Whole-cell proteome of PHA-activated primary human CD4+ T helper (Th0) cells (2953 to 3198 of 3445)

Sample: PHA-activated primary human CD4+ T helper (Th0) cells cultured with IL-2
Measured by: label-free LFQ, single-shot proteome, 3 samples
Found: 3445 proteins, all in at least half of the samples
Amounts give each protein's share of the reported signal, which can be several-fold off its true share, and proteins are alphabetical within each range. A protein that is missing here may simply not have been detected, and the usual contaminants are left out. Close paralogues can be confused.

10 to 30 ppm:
{"gene": "AFG2A", "name": "ATPase family gene 2 protein homolog A"}
{"gene": "AKAP17A", "name": "A-kinase anchor protein 17A"}
{"gene": "ASH2L", "name": "Set1/Ash2 histone methyltransferase complex subunit ASH2"}
{"gene": "ATM", "name": "Serine-protein kinase ATM"}
{"gene": "ATP5IF1", "name": "ATPase inhibitor, mitochondrial"}
{"gene": "BCL7A/BCL7B/BCL7C", "name": "B-cell CLL/lymphoma 7 protein family member A"}
{"gene": "BICD2", "name": "Protein bicaudal D homolog 2"}
{"gene": "CBX1", "name": "Chromobox protein homolog 1"}
{"gene": "CCDC137", "name": "Coiled-coil domain-containing protein 137"}
{"gene": "CCDC9", "name": "Coiled-coil domain-containing protein 9"}
{"gene": "CDCA5", "name": "Sororin"}
{"gene": "CHAC2", "name": "Glutathione-specific gamma-glutamylcyclotransferase 2"}
{"gene": "CHCHD5", "name": "Coiled-coil-helix-coiled-coil-helix domain-containing protein 5"}
{"gene": "CHD8", "name": "Chromodomain-helicase-DNA-binding protein 8"}
{"gene": "CIAO1", "name": "Probable cytosolic iron-sulfur protein assembly protein CIAO1"}
{"gene": "COA3", "name": "Cytochrome c oxidase assembly factor 3 homolog, mitochondrial"}
{"gene": "COMMD5", "name": "COMM domain-containing protein 5"}
{"gene": "DAXX", "name": "Death domain-associated protein 6"}
{"gene": "DGLUCY", "name": "D-glutamate cyclase, mitochondrial"}
{"gene": "ERBIN", "name": "Erbin"}
{"gene": "EXOSC5", "name": "Exosome complex component RRP46"}
{"gene": "F8A1", "name": "40-kDa huntingtin-associated protein"}
{"gene": "FAR1", "name": "Fatty acyl-CoA reductase 1"}
{"gene": "FOXP3", "name": "Forkhead box protein P3"}
{"gene": "GHITM", "name": "Growth hormone-inducible transmembrane protein"}
{"gene": "GK/GK3", "name": "Glycerol kinase"}
{"gene": "GLIPR1", "name": "Glioma pathogenesis-related protein 1"}
{"gene": "GZMM", "name": "Granzyme M"}
{"gene": "HIRIP3", "name": "HIRA-interacting protein 3"}
{"gene": "HPSE", "name": "Heparanase"}
{"gene": "HSPA14", "name": "Heat shock 70 kDa protein 14"}
{"gene": "IFIT5", "name": "Interferon-induced protein with tetratricopeptide repeats 5"}
{"gene": "IMP4", "name": "U3 small nucleolar ribonucleoprotein protein IMP4"}
{"gene": "ITSN2", "name": "Intersectin-2"}
{"gene": "LACTB2", "name": "Endoribonuclease LACTB2"}
{"gene": "LAMTOR3", "name": "Ragulator complex protein LAMTOR3"}
{"gene": "LIMD1", "name": "LIM domain-containing protein 1"}
{"gene": "MAFG/MAFK", "name": "Transcription factor MafG"}
{"gene": "MAPKAPK3", "name": "MAP kinase-activated protein kinase 3"}
{"gene": "MDN1", "name": "Midasin"}
{"gene": "MED17", "name": "Mediator of RNA polymerase II transcription subunit 17"}
{"gene": "MMTAG2", "name": "Multiple myeloma tumor-associated protein 2"}
{"gene": "MPO", "name": "Myeloperoxidase"}
{"gene": "MTCH1", "name": "Mitochondrial carrier homolog 1"}
{"gene": "NAA25", "name": "N-alpha-acetyltransferase 25, NatB auxiliary subunit"}
{"gene": "NDUFAF3", "name": "NADH dehydrogenase [ubiquinone] 1 alpha subcomplex assembly factor 3"}
{"gene": "NDUFB1", "name": "NADH dehydrogenase [ubiquinone] 1 beta subcomplex subunit 1"}
{"gene": "NDUFB7", "name": "NADH dehydrogenase [ubiquinone] 1 beta subcomplex subunit 7"}
{"gene": "NFKBIB", "name": "NF-kappa-B inhibitor beta"}
{"gene": "NIPBL", "name": "Nipped-B-like protein"}
{"gene": "NSD3", "name": "Histone-lysine N-methyltransferase NSD3"}
{"gene": "NSUN4", "name": "5-cytosine rRNA methyltransferase NSUN4"}
{"gene": "NT5C2", "name": "Cytosolic purine 5'-nucleotidase"}
{"gene": "NUDT16L1", "name": "Tudor-interacting repair regulator protein"}
{"gene": "PPP1R21", "name": "Protein phosphatase 1 regulatory subunit 21"}
{"gene": "PREB", "name": "Guanine nucleotide-exchange factor SEC12"}
{"gene": "PRIM1", "name": "DNA primase small subunit"}
{"gene": "PRKCB", "name": "Protein kinase C beta type"}
{"gene": "PSPH", "name": "Phosphoserine phosphatase"}
{"gene": "PYCR1", "name": "Pyrroline-5-carboxylate reductase 1, mitochondrial"}
{"gene": "QKI", "name": "KH domain-containing RNA-binding protein QKI"}
{"gene": "RABEP2", "name": "Rab GTPase-binding effector protein 2"}
{"gene": "RACGAP1", "name": "Rac GTPase-activating protein 1"}
{"gene": "RBM6", "name": "RNA-binding protein 6"}
{"gene": "RBMXL1", "name": "RNA binding motif protein, X-linked-like-1"}
{"gene": "RCN1", "name": "Reticulocalbin-1"}
{"gene": "RFX5", "name": "DNA-binding protein RFX5"}
{"gene": "RNGTT", "name": "mRNA-capping enzyme"}
{"gene": "RPF1", "name": "Ribosome production factor 1"}
{"gene": "RSRC2", "name": "Arginine/serine-rich coiled-coil protein 2"}
{"gene": "SAMD9L", "name": "Sterile alpha motif domain-containing protein 9-like"}
{"gene": "SCAF8", "name": "SR-related and CTD-associated factor 8"}
{"gene": "SCPEP1", "name": "Retinoid-inducible serine carboxypeptidase"}
{"gene": "SCYL2", "name": "SCY1-like protein 2"}
{"gene": "STRN4", "name": "Striatin-4"}
{"gene": "STX12", "name": "Syntaxin-12"}
{"gene": "TCIRG1", "name": "V-type proton ATPase 116 kDa subunit a 3"}
{"gene": "TEX10", "name": "Testis-expressed protein 10"}
{"gene": "TUBB2B/TUBB2A", "name": "Tubulin beta-2B chain"}
{"gene": "UBE2G2", "name": "Ubiquitin-conjugating enzyme E2 G2"}
{"gene": "VPS25", "name": "Vacuolar protein-sorting-associated protein 25"}
{"gene": "VPS35L", "name": "VPS35 endosomal protein-sorting factor-like"}
{"gene": "WDR70", "name": "WD repeat-containing protein 70"}

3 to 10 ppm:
{"gene": "AARS2", "description": "Alanine--tRNA ligase, mitochondrial"}
{"gene": "AARSD1", "description": "Alanyl-tRNA editing protein Aarsd1"}
{"gene": "AATF", "description": "Protein AATF"}
{"gene": "ABR", "description": "Active breakpoint cluster region-related protein"}
{"gene": "ACSL1", "description": "Long-chain-fatty-acid--CoA ligase 1"}
{"gene": "ACSS1", "description": "Acetyl-coenzyme A synthetase 2-like, mitochondrial"}
{"gene": "AKNA", "description": "Microtubule organization protein AKNA"}
{"gene": "AKT1", "description": "RAC-alpha serine/threonine-protein kinase"}
{"gene": "ARAP1", "description": "Arf-GAP with Rho-GAP domain, ANK repeat and PH domain-containing protein 1"}
{"gene": "ARG2", "description": "Arginase-2, mitochondrial"}
{"gene": "ATAD1", "description": "Outer mitochondrial transmembrane helix translocase"}
{"gene": "ATF2/ATF7", "description": "Cyclic AMP-dependent transcription factor ATF-2"}
{"gene": "ATRX", "description": "Transcriptional regulator ATRX"}
{"gene": "BAG1", "description": "BAG family molecular chaperone regulator 1"}
{"gene": "BPGM", "description": "Bisphosphoglycerate mutase"}
{"gene": "BPNT2", "description": "Golgi-resident adenosine 3',5'-bisphosphate 3'-phosphatase"}
{"gene": "BRD7", "description": "Bromodomain-containing protein 7"}
{"gene": "C11orf68", "description": "UPF0696 protein C11orf68"}
{"gene": "CCNDBP1", "description": "Cyclin-D1-binding protein 1"}
{"gene": "CD82", "description": "CD82 antigen"}
{"gene": "CDC27", "description": "Cell division cycle protein 27 homolog"}
{"gene": "CFAP20", "description": "Cilia- and flagella-associated protein 20"}
{"gene": "CFB", "description": "Complement factor B"}
{"gene": "CHUK", "description": "Inhibitor of nuclear factor kappa-B kinase subunit alpha"}
{"gene": "CIAO2A", "description": "Cytosolic iron-sulfur assembly component 2A"}
{"gene": "CIT", "description": "Citron Rho-interacting kinase"}
{"gene": "CLPB", "description": "Mitochondrial disaggregase"}
{"gene": "CNOT6L/CNOT6", "description": "CCR4-NOT transcription complex subunit 6-like"}
{"gene": "COG5", "description": "Conserved oligomeric Golgi complex subunit 5"}
{"gene": "COMMD6", "description": "COMM domain-containing protein 6"}
{"gene": "COMMD8", "description": "COMM domain-containing protein 8"}
{"gene": "CRIPT", "description": "Cysteine-rich PDZ-binding protein"}
{"gene": "CYB5A", "description": "Cytochrome b5"}
{"gene": "DCAF8/PEX19", "description": "DDB1- and CUL4-associated factor 8"}
{"gene": "DDHD2", "description": "Triacylglycerol hydrolase DDHD2"}
{"gene": "DHRS4/DHRS4L1", "description": "Dehydrogenase/reductase SDR family member 4"}
{"gene": "DTD1", "description": "D-aminoacyl-tRNA deacylase 1"}
{"gene": "DUS3L", "description": "tRNA-dihydrouridine(47) synthase [NAD(P)(+)]-like"}
{"gene": "DYRK1A", "description": "Dual specificity tyrosine-phosphorylation-regulated kinase 1A"}
{"gene": "EHBP1L1", "description": "EH domain-binding protein 1-like protein 1"}
{"gene": "EIF1AD", "description": "Probable RNA-binding protein EIF1AD"}
{"gene": "EIF4E2", "description": "Eukaryotic translation initiation factor 4E type 2"}
{"gene": "ELMO2", "description": "Engulfment and cell motility protein 2"}
{"gene": "EXOC5", "description": "Exocyst complex component 5"}
{"gene": "EXOSC1", "description": "Exosome complex component CSL4"}
{"gene": "EXOSC9", "description": "Exosome complex component RRP45"}
{"gene": "FASTKD5", "description": "FAST kinase domain-containing protein 5, mitochondrial"}
{"gene": "FAT3", "description": "Protocadherin Fat 3"}
{"gene": "FCF1", "description": "rRNA-processing protein FCF1 homolog"}
{"gene": "FILIP1L", "description": "Filamin A-interacting protein 1-like"}
{"gene": "FNBP4", "description": "Formin-binding protein 4"}
{"gene": "FXR2", "description": "RNA-binding protein FXR2"}
{"gene": "GATD1", "description": "Glutamine amidotransferase-like class 1 domain-containing protein 1"}
{"gene": "GCA", "description": "Grancalcin"}
{"gene": "GINS3", "description": "DNA replication complex GINS protein PSF3"}
{"gene": "GP1BB", "description": "Platelet glycoprotein Ib beta chain"}
{"gene": "GPALPP1", "description": "GPALPP motifs-containing protein 1"}
{"gene": "GPHN", "description": "Gephyrin"}
{"gene": "GSTM3", "description": "Glutathione S-transferase Mu 3"}
{"gene": "GTF2E1", "description": "General transcription factor IIE subunit 1"}
{"gene": "HAUS4", "description": "HAUS augmin-like complex subunit 4"}
{"gene": "HTRA2", "description": "Serine protease HTRA2, mitochondrial"}
{"gene": "ITGB3", "description": "Integrin beta-3"}
{"gene": "KIFBP", "description": "KIF-binding protein"}
{"gene": "LGALS9/LGALS9C/LGALS9B", "description": "Galectin-9"}
{"gene": "LIN7C", "description": "Protein lin-7 homolog C"}
{"gene": "LNPK", "description": "Endoplasmic reticulum junction formation protein lunapark"}
{"gene": "LRRC58", "description": "Leucine-rich repeat-containing protein 58"}
{"gene": "LRRFIP2", "description": "Leucine-rich repeat flightless-interacting protein 2"}
{"gene": "LTN1", "description": "E3 ubiquitin-protein ligase listerin"}
{"gene": "LUZP1", "description": "Leucine zipper protein 1"}
{"gene": "LXN", "description": "Latexin"}
{"gene": "MALT1", "description": "Mucosa-associated lymphoid tissue lymphoma translocation protein 1"}
{"gene": "MAP4K2", "description": "Mitogen-activated protein kinase kinase kinase kinase 2"}
{"gene": "MARCHF5", "description": "E3 ubiquitin-protein ligase MARCHF5"}
{"gene": "MAZ", "description": "Myc-associated zinc finger protein"}
{"gene": "MCFD2", "description": "Multiple coagulation factor deficiency protein 2"}
{"gene": "MINK1", "description": "Misshapen-like kinase 1"}
{"gene": "MOB2", "description": "MOB kinase activator 2"}
{"gene": "MRPL19", "description": "Large ribosomal subunit protein bL19m"}
{"gene": "MRPL32", "description": "Large ribosomal subunit protein bL32m"}
{"gene": "MRPS18A", "description": "Large ribosomal subunit protein mL66"}
{"gene": "MRPS2", "description": "Small ribosomal subunit protein uS2m"}
{"gene": "MTA1", "description": "Metastasis-associated protein MTA1"}
{"gene": "NCAPG2", "description": "Condensin-2 complex subunit G2"}
{"gene": "NMD3", "description": "60S ribosomal export protein NMD3"}
{"gene": "NOL9", "description": "Polynucleotide 5'-hydroxyl-kinase NOL9"}
{"gene": "NPM3", "description": "Nucleoplasmin-3"}
{"gene": "NQO2", "description": "Ribosyldihydronicotinamide dehydrogenase [quinone]"}
{"gene": "NSDHL", "description": "Sterol-4-alpha-carboxylate 3-dehydrogenase, decarboxylating"}
{"gene": "NSUN5", "description": "28S rRNA (cytosine-C(5))-methyltransferase"}
{"gene": "OARD1", "description": "ADP-ribose glycohydrolase OARD1"}
{"gene": "OXA1L", "description": "Mitochondrial inner membrane protein OXA1L"}
{"gene": "PHF8", "description": "Histone lysine demethylase PHF8"}
{"gene": "PIGS", "description": "GPI-anchor transamidase component PIGS"}
{"gene": "PIK3C3", "description": "Phosphatidylinositol 3-kinase catalytic subunit type 3"}
{"gene": "POGZ", "description": "Pogo transposable element with ZNF domain"}
{"gene": "POLR1D", "description": "DNA-directed RNA polymerases I and III subunit RPAC2"}
{"gene": "PPFIA1", "description": "Liprin-alpha-1"}
{"gene": "PPP2R5E", "description": "Serine/threonine-protein phosphatase 2A 56 kDa regulatory subunit epsilon isoform"}
{"gene": "PPP4R2", "description": "Serine/threonine-protein phosphatase 4 regulatory subunit 2"}
{"gene": "PRKCI", "description": "Protein kinase C iota type"}
{"gene": "PRNP", "description": "Major prion protein"}
{"gene": "PRUNE1", "description": "Exopolyphosphatase PRUNE1"}
{"gene": "PSME4", "description": "Proteasome activator complex subunit 4"}
{"gene": "PTPRJ", "description": "Receptor-type tyrosine-protein phosphatase eta"}
{"gene": "PUM1", "description": "Pumilio homolog 1"}
{"gene": "QRICH1", "description": "Transcriptional regulator QRICH1"}
{"gene": "RAB22A/RAB31", "description": "Ras-related protein Rab-22A"}
{"gene": "RAB5B", "description": "Ras-related protein Rab-5B"}
{"gene": "RABEP1", "description": "Rab GTPase-binding effector protein 1"}
{"gene": "RABGAP1L", "description": "Rab GTPase-activating protein 1-like"}
{"gene": "RANBP9", "description": "Ran-binding protein 9"}
{"gene": "RASA2", "description": "Ras GTPase-activating protein 2"}
{"gene": "RBM7", "description": "RNA-binding protein 7"}
{"gene": "RGS14", "description": "Regulator of G-protein signaling 14"}
{"gene": "RGS19", "description": "Regulator of G-protein signaling 19"}
{"gene": "RIOX1", "description": "Ribosomal oxygenase 1"}
{"gene": "RNF2", "description": "E3 ubiquitin-protein ligase RING2"}
{"gene": "RNF31", "description": "E3 ubiquitin-protein ligase RNF31"}
{"gene": "RPS10-NUDT3", "description": "Small ribosomal subunit protein eS10"}
{"gene": "S100A9", "description": "Protein S100-A9"}
{"gene": "SCYL1", "description": "N-terminal kinase-like protein"}
{"gene": "SDHC", "description": "Succinate dehydrogenase cytochrome b560 subunit, mitochondrial"}
{"gene": "SEC24B", "description": "Protein transport protein Sec24B"}
{"gene": "SEH1L", "description": "Nucleoporin SEH1"}
{"gene": "SERPINH1", "description": "Serpin H1"}
{"gene": "SGSH", "description": "N-sulphoglucosamine sulphohydrolase"}
{"gene": "SHPK", "description": "Sedoheptulokinase"}
{"gene": "SORL1", "description": "Sortilin-related receptor"}
{"gene": "SPEN", "description": "Msx2-interacting protein"}
{"gene": "SRGN", "description": "Serglycin"}
{"gene": "SRPK2", "description": "SRSF protein kinase 2"}
{"gene": "STX8", "description": "Syntaxin-8"}
{"gene": "SYAP1", "description": "Synapse-associated protein 1"}
{"gene": "SYNRG", "description": "Synergin gamma"}
{"gene": "TAF4", "description": "Transcription initiation factor TFIID subunit 4"}
{"gene": "TAF9/TAF9B", "description": "Transcription initiation factor TFIID subunit 9"}
{"gene": "TASOR", "description": "Protein TASOR"}
{"gene": "TM9SF4", "description": "Transmembrane 9 superfamily member 4"}
{"gene": "TOE1", "description": "Target of EGR1 protein 1"}
{"gene": "TOLLIP", "description": "Toll-interacting protein"}
{"gene": "TRAFD1", "description": "TRAF-type zinc finger domain-containing protein 1"}
{"gene": "TRAM1", "description": "Translocating chain-associated membrane protein 1"}
{"gene": "TRAPPC5", "description": "Trafficking protein particle complex subunit 5"}
{"gene": "TRMT1L", "description": "tRNA (guanine(27)-N(2))-dimethyltransferase"}
{"gene": "TRMT61A", "description": "tRNA (adenine(58)-N(1))-methyltransferase catalytic subunit TRMT61A"}
{"gene": "TTC4", "description": "Tetratricopeptide repeat protein 4"}
{"gene": "UBL7", "description": "Ubiquitin-like protein 7"}
{"gene": "UBR1", "description": "E3 ubiquitin-protein ligase UBR1"}
{"gene": "USF1/USF2", "description": "Upstream stimulatory factor 1"}
{"gene": "USP8", "description": "Ubiquitin carboxyl-terminal hydrolase 8"}
{"gene": "UTP25", "description": "U3 small nucleolar RNA-associated protein 25 homolog"}
{"gene": "VPS18", "description": "Vacuolar protein sorting-associated protein 18 homolog"}
{"gene": "VPS26B", "description": "Vacuolar protein sorting-associated protein 26B"}
{"gene": "VPS36", "description": "Vacuolar protein-sorting-associated protein 36"}
{"gene": "WBP4", "description": "WW domain-binding protein 4"}
{"gene": "WDR77", "description": "Methylosome protein WDR77"}
{"gene": "XPC", "description": "DNA repair protein complementing XP-C cells"}
{"gene": "YIPF5", "description": "Protein YIPF5"}
{"gene": "YTHDF1", "description": "YTH domain-containing family protein 1"}
{"gene": "ZFPL1", "description": "Zinc finger protein-like 1"}
{"gene": "ZNF326", "description": "DBIRD complex subunit ZNF326"}